## Homo sapiens pre-mRNA 3' end processing protein WDR33 (WDR33) (entries 1 to 213 of 640)

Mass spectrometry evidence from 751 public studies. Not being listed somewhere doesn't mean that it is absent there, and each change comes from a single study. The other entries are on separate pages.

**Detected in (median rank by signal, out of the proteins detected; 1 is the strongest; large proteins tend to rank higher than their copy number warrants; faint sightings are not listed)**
- D283 Med cells | no. 280 of 9600 (1 study)
- K029A cells | no. 380 of 6600 (1 study)
- OCI-Ly1 cells | no. 600 of 7900 (1 study)
- RC-K8 cells | no. 740 of 7800 (1 study)
- Huh7 cells (Homo sapiens with MERS coronavirus) | no. 960 of 6900 (1 study)
- NCI-H929 cells | no. 1100 of 8500 (1 study)
- Flp-In T-REx 293 cells | no. 1100 of 8300 (1 study)
- KBM-7 cells | no. 1000 of 7500 (1 study)
- bone marrow plasma cells | no. 970 of 5900 (1 study)
- Huh7 cells (Homo sapiens with Severe acute respiratory syndrome coronavirus 2) | no. 1100 of 7600 (1 study)
- Hep3B2.1-7 cells | no. 1100 of 6600 (1 study)
- LS180 cells | no. 1400 of 11000 (1 study)
- LM2 cells | no. 1200 of 7400 (1 study)
- BT-20 cells | no. 1200 of 8100 (1 study)
- acute myeloid leukemia cells | no. 900 of 4300 (1 study)
- 293T cells | no. 1200 of 7600 (1 study)
- 293T cells (Homo sapiens with Severe acute respiratory syndrome coronavirus 2) | no. 1200 of 7600 (1 study)
- iPSC-derived neural cells | no. 1300 of 8300 (1 study)
- GSC456 glioblastoma stem cells | no. 1200 of 7000 (1 study)
- EA.hy926 cells | no. 1300 of 7900 (2 studies, 1200 to 1500)
- KM12L4a cells | no. 1100 of 5600 (1 study)
- JJN-3 cells | no. 1400 of 8400 (1 study)
- TEX cells | no. 1300 of 6800 (1 study)
- N/TERT-1 keratinocytes | no. 1400 of 6900 (1 study)
- HFF-1 cells (Homo sapiens with Monkeypox virus) | no. 920 of 3000 (1 study)
- 1321N1 cells | no. 1800 of 11000 (1 study)
- SNU-423 cells | no. 1400 of 6600 (1 study)
- embryonic stem cells | no. 1400 of 7100 (6 studies, 1000 to 3200)
- mesangial cells | no. 1400 of 6800 (1 study)
- CD4+ T cells | no. 1500 of 7700 (2 studies, 1200 to 1800)
- RMG-1 cells | no. 880 of 2500 (1 study)
- lung microvascular endothelial cells | no. 1200 of 4600 (1 study)
- NALM-6 cells | no. 1600 of 8100 (1 study)
- THP-1 macrophages (Homo sapiens with Vaccinia virus) | no. 1500 of 7200 (1 study)
- MCF7 and T47D cells | no. 1600 of 7400 (1 study)
- SW480 and SW620 cells | no. 1100 of 3700 (1 study)
- tumor | no. 1500 of 6200 (1 study)
- SK-MEL-28 cells | no. 1900 of 11000 (1 study)
- pancreatic cancer cells | no. 1500 of 6300 (3 studies, 1200 to 1900)
- iPSC-derived neuronal cells | no. 1600 of 7600 (1 study)
- 1BR3-hTERT cells | no. 1600 of 7400 (1 study)
- SK-MEL-239 cells | no. 1300 of 4700 (1 study)
- U1 cells (Homo sapiens with Human immunodeficiency virus 1) | no. 1600 of 6400 (1 study)
- SUM159PT cells | no. 1600 of 6400 (3 studies, 1300 to 2200)
- OMM2.3 cells | no. 1100 of 3300 (1 study)
- Ishikawa cells | no. 1700 of 6800 (1 study)
- A549 cells (Homo sapiens with Simian adenovirus Y25 with Severe acute respiratory syndrome coronavirus 2) | no. 1600 of 6400 (1 study)
- hESC-derived organoids | no. 1700 of 7200 (1 study)
- A549-hACE2 cells (Homo sapiens with Severe acute respiratory syndrome coronavirus 2) | no. 1700 of 6700 (1 study)
- LM3 cells | no. 1500 of 5300 (1 study)
- cancer cell lines | no. 1700 of 6900 (2 studies, 1300 to 2200)
- pancreatic neuroendocrine neoplasm | no. 1700 of 7000 (1 study)
- SNU-C5 cells (Homo sapiens with Escherichia coli) | no. 2000 of 9100 (1 study)
- Merkel cell carcinoma xenograft tumor (Homo sapiens with Mus musculus) | no. 2200 of 11000 (1 study)
- Huh7 cells (Homo sapiens with SARS coronavirus) | no. 1700 of 6500 (1 study)
- A549-hACE2 cells | no. 1700 of 6700 (1 study)
- T-ALL cells | no. 1800 of 7500 (1 study)
- RH36 cells | no. 1400 of 4300 (1 study)
- kidney tubular epithelial cells | no. 2100 of 9200 (1 study)
- testis | no. 1600 of 5700 (1 study)
- proximal tubular epithelial cells | no. 1700 of 6400 (1 study)
- induced pluripotent stem cells | no. 1900 of 7300 (17 studies, middle half 1500 to 2200)
- Calu-3 cells (Homo sapiens with Severe acute respiratory syndrome coronavirus 2) | no. 1900 of 7400 (3 studies, 1800 to 2500)
- SNU-C5 cells | no. 2000 of 8000 (1 study)
- HLE-B3 cells | no. 1500 of 4600 (1 study)
- Ewing sarcoma cells | no. 1900 of 7300 (1 study)
- giant cell tumor of bone cells | no. 1900 of 7000 (1 study)
- medulloblastoma tumor | no. 2000 of 8300 (1 study)
- Kasumi-1 cells | no. 1500 of 4500 (3 studies, 880 to 1800)
- mammary xenograft tumor (Homo sapiens with Mus musculus) | no. 2000 of 8100 (1 study)
- fibroblasts (Homo sapiens with Human betaherpesvirus 5) | no. 1900 of 6900 (1 study)
- Calu-3 cells | no. 2000 of 7400 (2 studies, 1500 to 2400)
- EOL-1 cells | no. 1800 of 5900 (1 study)
- Mono-Mac-6 cells | no. 1800 of 6000 (1 study)
- RKO cells | no. 1800 of 6100 (6 studies, 1100 to 2900)
- embryoid bodies | no. 2000 of 7200 (1 study)
- Caco-2 cells | no. 1800 of 6000 (4 studies, 1600 to 2400)
- NCI-H1568 cells | no. 2000 of 7200 (1 study)
- SKOV3-IP1 cells | no. 1900 of 6300 (1 study)
- T24 cells | no. 1800 of 5700 (3 studies, 1400 to 2700)
- U937 cells | no. 1800 of 5800 (5 studies, 1400 to 2200)
- HAP1 cells | no. 2000 of 7100 (11 studies, middle half 1600 to 2700)
- IGROV1 cells | no. 1700 of 5200 (1 study)
- Huh7 cells | no. 2100 of 7400 (9 studies, middle half 1400 to 2600)
- HSC-6 cells | no. 1400 of 3200 (1 study)
- MM6 cells | no. 1900 of 5900 (1 study)
- osteosarcoma cells | no. 2000 of 7100 (1 study)
- Burkitt lymphoma tumor | no. 1700 of 4900 (1 study)
- KM12 cells | no. 1800 of 5500 (2 studies, 1600 to 2000)
- RPMI-8226 cells | no. 1900 of 6200 (2 studies, 1400 to 2400)
- VL-17A cells | no. 1900 of 6100 (1 study)
- Caco-2 cells (Homo sapiens with Severe acute respiratory syndrome coronavirus 2) | no. 1800 of 5100 (4 studies, 1600 to 2800)
- A2780 cells | no. 2100 of 7300 (3 studies, 1700 to 2300)
- HD-MB03 cells | no. 1600 of 4300 (2 studies, 1400 to 1800)
- stem cell-derived cerebral organoids | no. 1900 of 5600 (1 study)
- gastric cancer cell lines | no. 2200 of 7500 (1 study)
- THP-1 cells | no. 1900 of 5900 (13 studies, middle half 1800 to 2500)
- Hs 578T cells | no. 1900 of 5600 (2 studies, 1400 to 2400)
- bone marrow mesenchymal stem cells | no. 2100 of 7100 (1 study)
- HEL92.1.7 cells | no. 1900 of 5800 (1 study)
- ARPE-19 cells | no. 2300 of 8300 (1 study)
- MIA PaCa-2 cells | no. 2000 of 6100 (9 studies, middle half 1400 to 2600)
- HEK293A cells | no. 1700 of 4400 (1 study)
- SIG-M5 cells | no. 1900 of 5800 (1 study)
- colorectal adenoma | no. 1800 of 5200 (2 studies, 560 to 3100)
- LP-1 cells | no. 2300 of 8100 (1 study)
- VCaP cells | no. 2000 of 6300 (2 studies, 2000 to 2100)
- NB1 cells | no. 2300 of 8300 (2 studies, 1300 to 3400)
- HT-1080 cells | no. 2300 of 8200 (3 studies, 2000 to 2500)
- iPS cells | no. 2200 of 7100 (2 studies, 1600 to 2700)
- ERα-CALUX cells | no. 1800 of 4700 (1 study)
- LNCaP AI cells | no. 2100 of 6700 (1 study)
- trophectoderm-like cells | no. 2400 of 8600 (1 study)
- JHOC-5 cells | no. 2200 of 6900 (2 studies, 2000 to 2300)
- MM.1S cells | no. 2000 of 5600 (8 studies, middle half 1800 to 2400)
- SH-SY5Y cells | no. 2300 of 7500 (12 studies, middle half 2000 to 2600)
- 1411H cells | no. 1200 of 2100 (1 study)
- pluripotent stem cells | no. 2000 of 5600 (1 study)
- medulloblastoma | no. 2300 of 7700 (2 studies, 2000 to 2600)
- RD cells | no. 2300 of 7700 (2 studies, 1700 to 2900)
- cultured cancer cells | no. 2400 of 8300 (1 study)
- HaCaT cells | no. 2400 of 8400 (3 studies, 2000 to 2800)
- cervical squamous cell carcinoma cells | no. 2100 of 6300 (1 study)
- HMC3 cells | no. 2400 of 8100 (2 studies, 2200 to 2700)
- lung adenocarcinoma cells | no. 2300 of 7100 (2 studies, 1700 to 2800)
- cultured breast cell line | no. 2300 of 6900 (1 study)
- OVCAR-3 cells | no. 2500 of 8700 (2 studies, 2500 to 2600)
- HEK293 cells | no. 2300 of 7000 (34 studies, middle half 1800 to 2900)
- peripheral blood AML blasts | no. 2000 of 5500 (1 study)
- A549 cells (Homo sapiens with Influenza B virus) | no. 2000 of 5300 (1 study)
- OPM-2 cells | no. 2500 of 8100 (1 study)
- U251 cells | no. 2200 of 6600 (2 studies, 880 to 3600)
- Ewing sarcoma xenograft tumors (Homo sapiens with Mus musculus) | no. 2000 of 5600 (1 study)
- RERF-LC-KJ cells | no. 1600 of 3300 (1 study)
- T2 cells | no. 1900 of 4700 (1 study)
- MCF-7 cells | no. 2200 of 6500 (18 studies, middle half 1500 to 2800)
- MDA-MB-468 cells | no. 2200 of 6200 (4 studies, 1800 to 2500)
- HaCaT cells (Homo sapiens with Human alphaherpesvirus 1) | no. 2100 of 5800 (1 study)
- A431/CCKBR cells | no. 1600 of 3500 (1 study)
- dermal microvascular endothelial cells | no. 2300 of 6700 (2 studies, 1900 to 2700)
- MOLT-4 cells | no. 2100 of 5600 (2 studies, 1100 to 3100)
- fibroblasts (Homo sapiens with Murine respirovirus) | no. 2400 of 7300 (1 study)
- BT-474 cells | no. 2100 of 5800 (4 studies, 1200 to 3100)
- A431 cells | no. 2500 of 8000 (2 studies, 1400 to 3600)
- CD4+CCR6+ T cells | no. 2000 of 5000 (1 study)
- neural progenitor cells | no. 2400 of 7300 (3 studies, 2300 to 2400)
- HCT116 cells | no. 2200 of 6000 (24 studies, middle half 1800 to 2500)
- OCI-AML2 cells | no. 2000 of 5200 (2 studies, 1800 to 2300)
- A375 cells | no. 2200 of 6200 (9 studies, middle half 1900 to 2800)
- OV231 cells | no. 2400 of 7200 (1 study)
- MAST109 cells | no. 2700 of 8700 (1 study)
- WM239A cells | no. 2400 of 7200 (1 study)
- HepG2 cells | no. 2400 of 7000 (16 studies, middle half 2100 to 2700)
- AML blasts | no. 2200 of 5800 (2 studies, 1500 to 2800)
- MOLM-13 cells | no. 2500 of 7600 (2 studies, 2000 to 3000)
- SD-1 cells | no. 2200 of 5700 (1 study)
- HEK293T cells | no. 2200 of 5700 (37 studies, middle half 1300 to 2500)
- H441 cells | no. 2500 of 7600 (3 studies, 970 to 3200)
- H460 cells | no. 2000 of 4800 (2 studies, 2000 to 2100)
- Mast97 cells | no. 2700 of 8700 (1 study)
- MDA-MB-231-LM2 cells | no. 2200 of 5600 (1 study)
- lung | no. 2900 of 9800 (2 studies, 2400 to 3400)
- UT-7 cells | no. 2200 of 5900 (1 study)
- Jurkat cells | no. 2400 of 6500 (13 studies, middle half 2200 to 2800)
- fibroblasts (Homo sapiens with human cytomegalovirus) | no. 2400 of 6600 (1 study)
- glioma stem cells | no. 2700 of 8500 (2 studies, 2700 to 2800)
- Ramos cells | no. 2200 of 5500 (4 studies, 1700 to 2300)
- neural stem cells | no. 2700 of 8400 (2 studies, 2500 to 2900)
- bladder cancer cell lines | no. 2100 of 4900 (1 study)
- TT cells | no. 2700 of 8100 (1 study)
- SU.86.86 cells | no. 2700 of 7900 (1 study)
- BLM cells | no. 2600 of 7700 (1 study)
- KYSE-270 cells | no. 2700 of 8300 (1 study)
- spleen | no. 1700 of 3200 (1 study)
- HL-60 cells | no. 2200 of 5500 (4 studies, 1700 to 2600)
- temporal lobe | no. 1900 of 3800 (1 study)
- MEG-01 cells | no. 2600 of 7300 (2 studies, 2300 to 2900)
- PLB-985 cells | no. 2300 of 5900 (1 study)
- peripheral blood mononuclear cells | no. 2400 of 6100 (4 studies, 1100 to 4000)
- COR-L24 cells | no. 2800 of 8500 (1 study)
- SK-N-BE(2) cells (Homo sapiens with Human alphaherpesvirus 3) | no. 2300 of 5600 (1 study)
- occipital cortex | no. 1900 of 3800 (1 study)
- naive T cells | no. 2200 of 5400 (1 study)
- T cells | no. 2200 of 5300 (2 studies, 2100 to 2300)
- OCI-AML3 cells | no. 2000 of 4300 (3 studies, 1500 to 2600)
- OCI-AML5 cells | no. 2400 of 5900 (1 study)
- SF188 cells | no. 1600 of 2800 (1 study)
- LUHMES cells | no. 2100 of 4700 (2 studies, 2000 to 2300)
- parietal cortex | no. 1900 of 3700 (1 study)
- lymphoma cell lines | no. 2900 of 9100 (1 study)
- ovarian clear cell carcinoma cells | no. 2400 of 6100 (1 study)
- chronic lymphocytic leukemia cells | no. 1900 of 3800 (3 studies, 1300 to 2200)
- NIH:OVCAR-3 cells | no. 2200 of 4900 (1 study)
- HEL cells | no. 2300 of 5500 (1 study)
- PC-3 cells | no. 2600 of 7200 (6 studies, 2000 to 4500)
- ES-2 cells | no. 2200 of 4800 (1 study)
- luminal progenitor cells | no. 2400 of 5800 (1 study)
- HPAC cells | no. 2400 of 6100 (1 study)
- synovial membrane | no. 2600 of 7000 (1 study)
- KG-1a cells | no. 2400 of 6000 (1 study)
- HPB-ALL cells | no. 1800 of 3200 (1 study)
- memory T cells | no. 2300 of 5500 (1 study)
- fibroblasts | no. 2700 of 7300 (3 studies, 2400 to 2700)
- U2OS cells | no. 2600 of 6600 (13 studies, middle half 1500 to 2600)
- K562 cells | no. 2600 of 6500 (18 studies, middle half 2000 to 3000)
- CD8+ CAR-T cells | no. 2500 of 6400 (1 study)
- HFFF2 cells (Homo sapiens with Human betaherpesvirus 5) | no. 2600 of 6800 (1 study)
- osteoblasts | no. 2700 of 7100 (1 study)
- SUP-T1 cells | no. 1800 of 3100 (1 study)
- CD34+ hematopoietic stem/progenitor cells | no. 2700 of 7000 (1 study)
- SET-2 cells | no. 2500 of 5900 (1 study)
- MFM223 and MDA-MB-231 cells | no. 2700 of 6900 (1 study)
- conventional CD4+ T cells | no. 1800 of 3000 (1 study)